S-adenosyl-L-homocysteine hydrolase NAD binding domain-containing protein (AHCYL2) in Felis catus [A0ABI7WU73]

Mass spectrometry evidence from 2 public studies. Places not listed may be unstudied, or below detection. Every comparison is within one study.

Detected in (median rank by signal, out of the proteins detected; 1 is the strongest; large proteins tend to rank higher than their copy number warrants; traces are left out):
• adipose tissue — rank 100 of 350 (1 study)
• renal cortex — rank 660 of 2600 (1 study)
• renal medulla — rank 650 of 2400 (1 study)